# pca-2 (Probable proteasome subunit alpha type-2), Neurospora crassa

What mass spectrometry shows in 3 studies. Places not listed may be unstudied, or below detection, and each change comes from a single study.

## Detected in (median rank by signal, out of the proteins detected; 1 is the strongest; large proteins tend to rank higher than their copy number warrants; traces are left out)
  cultured cells [rank 780 of 3200 (2 studies, 670 to 880)]
  conidia [rank 860 of 3600 (1 study)]
  mycelium [rank 990 of 3600 (1 study)]